Title: BT_1327 Putative alkaline phosphatase in Bacteroides thetaiotaomicron

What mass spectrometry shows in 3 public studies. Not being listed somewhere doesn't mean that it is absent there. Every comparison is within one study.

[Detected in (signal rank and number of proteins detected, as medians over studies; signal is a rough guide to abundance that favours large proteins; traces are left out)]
• cultured cells: no. 1300 of 2100 (2 studies, 1200 to 1500)
• cultured cells (Bacteroides thetaiotaomicron with Agathobacter rectalis): no. 1300 of 2000 (1 study)

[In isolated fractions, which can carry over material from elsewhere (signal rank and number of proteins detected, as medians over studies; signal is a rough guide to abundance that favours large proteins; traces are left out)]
• cultured cells, membranes: no. 260 of 3200 (1 study)

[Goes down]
• whole cells of Bacteroides thetaiotaomicron VPI-5482 | BT1221 (G6PDH) deletion vs wild type | 1.7x (n=6)
• whole cells of Bacteroides thetaiotaomicron VPI-5482 | rokA (glucokinase) deletion vs wild type | 1.7x (n=5)
• whole cells of Bacteroides thetaiotaomicron VPI-5482 | rokA deletion in ppGpp0 background vs ppGpp0 alone | 1.8x (n=6)